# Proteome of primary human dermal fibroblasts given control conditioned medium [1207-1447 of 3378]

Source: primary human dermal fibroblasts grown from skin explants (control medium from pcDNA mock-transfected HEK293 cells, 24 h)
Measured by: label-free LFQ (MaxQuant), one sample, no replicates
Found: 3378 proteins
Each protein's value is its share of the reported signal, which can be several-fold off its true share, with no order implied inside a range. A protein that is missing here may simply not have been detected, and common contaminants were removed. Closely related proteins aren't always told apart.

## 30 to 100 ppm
gene	protein
ABCD3	ATP-binding cassette sub-family D member 3
ABCF2	ATP-binding cassette sub-family F member 2
ABHD14B	Putative protein-lysine deacylase ABHD14B
ABI1	Abl interactor 1
ABRACL	Costars family protein ABRACL
ACAA1	3-ketoacyl-CoA thiolase, peroxisomal
ACBD3	Golgi resident protein GCP60
ACTA2/ACTG2	Actin, aortic smooth muscle
ADA	Adenosine deaminase
AHSA1	Activator of 90 kDa heat shock protein ATPase homolog 1
AIFM1	Apoptosis-inducing factor 1, mitochondrial
AIP	AH receptor-interacting protein
AKT1	RAC-alpha serine/threonine-protein kinase
ANKFY1	Rabankyrin-5
AP2S1	AP-2 complex subunit sigma
API5	Apoptosis inhibitor 5
APLP2	Amyloid beta precursor like protein 2
APOL2	Apolipoprotein L2
ARFGAP3	ADP-ribosylation factor GTPase-activating protein 3
ARL3	ADP-ribosylation factor-like protein 3
ARSA	Arylsulfatase A
ARSB	Arylsulfatase B
ASAH1	Acid ceramidase
ATG3	Ubiquitin-like-conjugating enzyme ATG3
ATP13A1	Endoplasmic reticulum transmembrane helix translocase
ATP5ME	ATP synthase F(0) complex subunit e, mitochondrial
ATP6V1G1	V-type proton ATPase subunit G 1
ATP6V1H	V-type proton ATPase subunit H
B4DLN1	cDNA FLJ60124, highly similar to Mitochondrial dicarboxylate carrier
BDH2	Dehydrogenase/reductase SDR family member 6
CAP2	Adenylyl cyclase-associated protein 2
CARHSP1	Calcium-regulated heat-stable protein 1
CCDC124	Coiled-coil domain-containing protein 124
CCDC6	Coiled-coil domain-containing protein 6
CHCHD3	MICOS complex subunit MIC19
CHMP2A	Charged multivesicular body protein 2a
CIRBP	Cold-inducible RNA-binding protein
CNN1	Calponin-1
CNPY4	Protein canopy homolog 4
COL5A2	Collagen alpha-2(V) chain
COPS5	COP9 signalosome complex subunit 5
COX6A1	Cytochrome c oxidase subunit 6A1, mitochondrial
COX7C	Cytochrome c oxidase subunit 7C, mitochondrial
CRK	Adapter molecule crk
CUL2	Cullin-2
CYB5A	Cytochrome b5
DCLK1	Serine/threonine-protein kinase DCLK1
DCN	Decorin
DEK	Protein DEK
DHRS4/DHRS4L2	Dehydrogenase/reductase SDR family member 4
DIAPH1	Protein diaphanous homolog 1
DLAT	Dihydrolipoyllysine-residue acetyltransferase component of pyruvate dehydrogenase complex, mitochondrial
DNAJC3	DnaJ homolog subfamily C member 3
DOCK7	Dedicator of cytokinesis protein 7
DRG2	Developmentally-regulated GTP-binding protein 2
DST	Dystonin
DYNC1LI1	Cytoplasmic dynein 1 light intermediate chain 1
DYNLL2	Dynein light chain 2, cytoplasmic
DYNLRB1/DYNLRB2	Dynein light chain roadblock-type 1
ECH1	Delta(3,5)-Delta(2,4)-dienoyl-CoA isomerase, mitochondrial
EDF1	Endothelial differentiation-related factor 1
EGFR	Epidermal growth factor receptor
EIF2AK2	Interferon-induced, double-stranded RNA-activated protein kinase
ELAVL1	ELAV-like protein 1
ERAP1	Endoplasmic reticulum aminopeptidase 1
FBLIM1	Filamin-binding LIM protein 1
FBN1	Fibrillin-1
FDPS	Farnesyl pyrophosphate synthase
FIS1	Mitochondrial fission 1 protein
FKBP8	Peptidyl-prolyl cis-trans isomerase FKBP8
FNDC3B	Fibronectin type III domain-containing protein 3B
FXR1	RNA-binding protein FXR1
G3BP2	Ras GTPase-activating protein-binding protein 2
GALK1	Galactokinase
GATD3	Glutamine amidotransferase-like class 1 domain-containing protein 3, mitochondrial
GCLM	Glutamate--cysteine ligase regulatory subunit
GGH	Gamma-glutamyl hydrolase
GMPPA	Mannose-1-phosphate guanylyltransferase regulatory subunit alpha
GNA11	Guanine nucleotide-binding protein subunit alpha-11
GNAS	Guanine nucleotide-binding protein G(s) subunit alpha isoforms short
GOLGA3	Golgin subfamily A member 3
GOPC	Golgi-associated PDZ and coiled-coil motif-containing protein
GRN	Progranulin
GSTM2	Glutathione S-transferase Mu 2
GUK1	Guanylate kinase
H3BN98	40S ribosomal protein S15a
H4C1	Histone H4
H6PD	GDH/6PGL endoplasmic bifunctional protein
HAGH	Hydroxyacylglutathione hydrolase, mitochondrial
HEBP1	Heme-binding protein 1
HEBP2	Heme-binding protein 2
HIBADH	3-hydroxyisobutyrate dehydrogenase, mitochondrial
HMGCL	Hydroxymethylglutaryl-CoA lyase, mitochondrial
HNRNPDL	Heterogeneous nuclear ribonucleoprotein D-like
HNRNPH2	Heterogeneous nuclear ribonucleoprotein H2
HNRNPR	Heterogeneous nuclear ribonucleoprotein R
HSBP1	Heat shock factor-binding protein 1
IDE	Insulin-degrading enzyme
IDH3A	Isocitrate dehydrogenase [NAD] subunit alpha, mitochondrial
IFIT1	Antiviral innate immune response effector IFIT1
IFIT3	Interferon-induced protein with tetratricopeptide repeats 3
ITGA3	Integrin alpha-3
ITPA	Inosine triphosphate pyrophosphatase
ITPR3	Inositol 1,4,5-trisphosphate-gated calcium channel ITPR3
IVD	Isovaleryl-CoA dehydrogenase, mitochondrial
LACTB	Serine beta-lactamase-like protein LACTB, mitochondrial
LAMB2	Laminin subunit beta-2
LAMTOR1	Ragulator complex protein LAMTOR1
LAMTOR5	Ragulator complex protein LAMTOR5
LNPEP	Leucyl-cystinyl aminopeptidase
LNPK	Endoplasmic reticulum junction formation protein lunapark
LONP1	Lon protease homolog, mitochondrial
LRRFIP2	Leucine-rich repeat flightless-interacting protein 2
LSM12	Protein LSM12
MACF1	Microtubule-actin cross-linking factor 1, isoforms 1/2/3/4/5
MAP1S	Microtubule-associated protein 1S
MAP4K4	Mitogen-activated protein kinase kinase kinase kinase 4
MAP7D1	MAP7 domain-containing protein 1
MAT2B	Methionine adenosyltransferase 2 subunit beta
MCM6	DNA replication licensing factor MCM6
MCM7	DNA replication licensing factor MCM7
MCTS1	Malignant T-cell-amplified sequence 1
ME1	NADP-dependent malic enzyme
METAP2	Methionine aminopeptidase 2
MME	Neprilysin
MYLK	Myosin light chain kinase, smooth muscle
MYO6	Unconventional myosin-VI
NAA10	N-alpha-acetyltransferase 10
NASP	Nuclear autoantigenic sperm protein
NAXE	NAD(P)H-hydrate epimerase
NDUFA5	NADH dehydrogenase [ubiquinone] 1 alpha subcomplex subunit 5
NDUFS3	NADH dehydrogenase [ubiquinone] iron-sulfur protein 3, mitochondrial
NDUFV1	NADH dehydrogenase [ubiquinone] flavoprotein 1, mitochondrial
NEK9	Serine/threonine-protein kinase Nek9
NENF	Neudesin
NPLOC4	Nuclear protein localization protein 4 homolog
NUDT21	Cleavage and polyadenylation specificity factor subunit 5
OPA1	Dynamin-like GTPase OPA1, mitochondrial
OSBP	Oxysterol-binding protein 1
OSBPL3	Oxysterol-binding protein-related protein 3
OXCT1	Succinyl-CoA:3-ketoacid coenzyme A transferase 1, mitochondrial
P3H4	Endoplasmic reticulum protein SC65
PAFAH1B3	Platelet-activating factor acetylhydrolase IB subunit alpha1
PCNP	PEST proteolytic signal-containing nuclear protein
PDCD10	Programmed cell death protein 10
PDHA1	Pyruvate dehydrogenase E1 component subunit alpha, somatic form, mitochondrial
PDLIM2	PDZ and LIM domain protein 2
PDXK	Pyridoxal kinase
PFDN5	Prefoldin subunit 5
PFDN6	Prefoldin subunit 6
PIN1	Peptidyl-prolyl cis-trans isomerase NIMA-interacting 1
PML	Protein PML
PMPCA	Mitochondrial-processing peptidase subunit alpha
POFUT2	GDP-fucose protein O-fucosyltransferase 2
PON2	Serum paraoxonase/arylesterase 2
PPFIBP1	Liprin-beta-1
PPIC	Peptidyl-prolyl cis-trans isomerase C
PPIF	Peptidyl-prolyl cis-trans isomerase F, mitochondrial
PPME1	Protein phosphatase methylesterase 1
PPP1R18	Phostensin
PPP2CA	Serine/threonine-protein phosphatase 2A catalytic subunit alpha isoform
PPP2R2A	Serine/threonine-protein phosphatase 2A 55 kDa regulatory subunit B alpha isoform
PPP5C	Serine/threonine-protein phosphatase 5
PPP6C	Serine/threonine-protein phosphatase 6 catalytic subunit
PREP	Prolyl endopeptidase
PRKAA1	5'-AMP-activated protein kinase catalytic subunit alpha-1
PRKG1	cGMP-dependent protein kinase 1
PRPF19	Pre-mRNA-processing factor 19
PRPSAP1	Phosphoribosyl pyrophosphate synthase-associated protein 1
PSMD10	26S proteasome non-ATPase regulatory subunit 10
PSME3	Proteasome activator complex subunit 3
PTK7	Inactive tyrosine-protein kinase 7
PTPN23	Tyrosine-protein phosphatase non-receptor type 23
PUF60	Poly(U)-binding-splicing factor PUF60
PYGL	Glycogen phosphorylase, liver form
RAB13	Ras-related protein Rab-13
RAB3B	Ras-related protein Rab-3B
RAB3GAP1	Rab3 GTPase-activating protein catalytic subunit
RAB3GAP2	Rab3 GTPase-activating protein non-catalytic subunit
RAB8A	Ras-related protein Rab-8A
RAD23A	UV excision repair protein RAD23 homolog A
RBBP4	Histone-binding protein RBBP4
RBM14	RNA-binding protein 14
RHEB	GTP-binding protein Rheb
RNF213	E3 ubiquitin-protein ligase RNF213
RNGTT	mRNA-capping enzyme
ROCK2	Rho-associated protein kinase 2
RPL37	Large ribosomal subunit protein eL37
RPL3L	Ribosomal protein uL3-like
RRAGA/RRAGB	Ras-related GTP-binding protein A
RRAS	Ras-related protein R-Ras
RTN3	Reticulon-3
S100A9	Protein S100-A9
SCYL1	N-terminal kinase-like protein
SDF2	Stromal cell-derived factor 2
SEC62	Translocation protein SEC62
SEC63	Translocation protein SEC63 homolog
SELENOM	Selenoprotein M
SGTA	Small glutamine-rich tetratricopeptide repeat-containing protein alpha
SH2D4A	SH2 domain-containing protein 4A
SKP1	S-phase kinase-associated protein 1
SLC25A11	Mitochondrial 2-oxoglutarate/malate carrier protein
SLC3A2	Amino acid transporter heavy chain SLC3A2
SLFN5	Schlafen family member 5
SNRNP200	U5 small nuclear ribonucleoprotein 200 kDa helicase
SNRNP70	U1 small nuclear ribonucleoprotein 70 kDa
SNRPD1	Small nuclear ribonucleoprotein Sm D1
SNRPE	Small nuclear ribonucleoprotein E
SNX18	Sorting nexin-18
SNX5	Sorting nexin-5
SPCS3	Signal peptidase complex subunit 3
SRSF1	Serine/arginine-rich splicing factor 1
SRSF7	Serine/arginine-rich splicing factor 7
STT3B	Dolichyl-diphosphooligosaccharide--protein glycosyltransferase subunit STT3B
SUCLA2	Succinate--CoA ligase [ADP-forming] subunit beta, mitochondrial
SUCLG2	Succinate--CoA ligase [GDP-forming] subunit beta, mitochondrial
SYNPO2	Synaptopodin-2
TIGAR	Fructose-2,6-bisphosphatase TIGAR
TM9SF3	Transmembrane 9 superfamily member 3
TMED2	Transmembrane emp24 domain-containing protein 2
TMEM119	Transmembrane protein 119
TMEM214	Transmembrane protein 214
TOR1AIP1	Torsin-1A-interacting protein 1
TP53I3	Quinone oxidoreductase PIG3
TRIO	Triple functional domain protein
TRMT112	Multifunctional methyltransferase subunit TRM112-like protein
TSPO	Translocator protein
TXLNA	Alpha-taxilin
TXNDC12	Thioredoxin domain-containing protein 12
U2AF1/U2AF1L4	Splicing factor U2AF 35 kDa subunit
UACA	Uveal autoantigen with coiled-coil domains and ankyrin repeats
UBXN1	UBX domain-containing protein 1
UFD1	Ubiquitin recognition factor in ER-associated degradation protein 1
UQCRB	Cytochrome b-c1 complex subunit 7
UQCRFS1/UQCRFS1P1	Cytochrome b-c1 complex subunit Rieske, mitochondrial
UROD	Uroporphyrinogen decarboxylase
UTRN	Utrophin
WASHC5	WASH complex subunit 5
WDFY1	WD repeat and FYVE domain-containing protein 1
XPOT	Exportin-T
YAP1	Transcriptional coactivator YAP1